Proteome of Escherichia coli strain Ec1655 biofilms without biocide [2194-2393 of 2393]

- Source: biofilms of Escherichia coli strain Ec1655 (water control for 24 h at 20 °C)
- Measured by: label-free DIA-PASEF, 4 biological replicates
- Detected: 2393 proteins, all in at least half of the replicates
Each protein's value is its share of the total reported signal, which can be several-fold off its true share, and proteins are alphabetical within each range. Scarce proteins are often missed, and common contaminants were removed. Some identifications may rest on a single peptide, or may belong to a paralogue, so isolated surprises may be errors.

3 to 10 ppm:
- aat
- ade
- allC
- amiB
- amiC
- apbE
- araB
- arnT
- aroP
- arsC
- ascG
- asnC
- atoS
- basS
- bcr
- betB
- betI
- borD
- btuF
- cdaR
- chaA
- chbB
- chiA
- creB
- csiE
- dgcZ
- dinG
- dnaT
- dsbD
- dusB
- entA
- eutB
- exuT
- fcl
- fdhD
- feoA
- fliS
- folK
- ftnB
- ftsB
- ftsW
- gcl
- glpR
- gntT
- hdfR
- hha
- hisM
- holB
- hrpB
- hxpA
- hybE
- hycC
- hyi
- iap
- idnO
- kdgK
- kduI
- kefF
- lapA
- lgt
- lplT
- lrhA
- malG
- malX
- mazE
- mazF
- mdtB
- melR
- mepA
- mlaE
- mntP
- mqo
- mtgA
- mtlR
- murR
- narU
- nfrB
- nsrR
- paaZ
- pdeC
- pdeR
- phnP
- phoR
- pmrD
- prpR
- pstC
- radD
- ratB
- rcnR
- recG
- rpmI
- rpoH
- rsxA
- rtcB
- sapC
- sbcC
- sbcD
- scpA
- soxR
- tapT
- thpR
- thrB
- trpGD
- ubiA
- ubiV
- ugd
- ulaG
- uspB
- uspD
- uxuR
- waaZ
- wbbH
- wbbL
- xerD
- xylR
- yafS
- yagF
- yahJ
- ybbY
- ybcL
- ybhA
- ycaQ
- ycfJ
- ycgN
- ychO
- yciC
- ydbH
- ydbL
- ydeN
- ydiV
- ydjH
- yebE
- yebQ
- yecJ
- yecR
- yeeA
- yehR
- yeiS
- yeiW
- yfhG
- yfhH
- ygcE
- ygfA
- yiaD
- yiaJ
- yiaU
- yidD
- yieE
- yjbB
- yjbQ
- yjcO
- yjhG
- yoaA
- yqeA
- yqeB
- yqhC
- yraN
- ytfK
- zapC
- zinT

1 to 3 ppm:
- atpC
- ccmH
- cirA
- cysC
- cysZ
- dacD
- dinI
- entH
- feaB
- fecB
- fhuE
- fsaB
- ftsL
- gltS
- kch
- menA
- mhpC
- mntS
- mtr
- nadA
- panZ
- pbpC
- potC
- proY
- pspD
- qseC
- rcdA
- setB
- smg
- ssuD
- uidA
- xynR
- ycaK
- yedE
- yegU
- ygjP
- yheT
- yobD

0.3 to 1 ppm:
- cynR
- tauD